Nvl (Nuclear VCP-like) in Rattus norvegicus

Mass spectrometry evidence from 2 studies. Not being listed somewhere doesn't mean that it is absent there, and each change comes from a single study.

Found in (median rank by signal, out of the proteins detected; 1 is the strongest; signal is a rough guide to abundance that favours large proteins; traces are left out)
* heart primordium  #1200 of 7200 (1 study)
* primitive heart tube  #2400 of 7100 (1 study)
* INS-1E cells  #5900 of 10000 (1 study)

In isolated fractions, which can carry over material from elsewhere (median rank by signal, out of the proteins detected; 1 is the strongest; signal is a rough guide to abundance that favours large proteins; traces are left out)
* INS-1E cells, nucleus  #1400 of 9300 (1 study)

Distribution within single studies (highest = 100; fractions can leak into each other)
* fractions of INS-1E cells: nucleus 100, whole 7, membranes 3, cytoplasm 2

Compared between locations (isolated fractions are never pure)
* nucleus vs total lysate [Rattus norvegicus INS-1E cells]: 13× higher (n=3)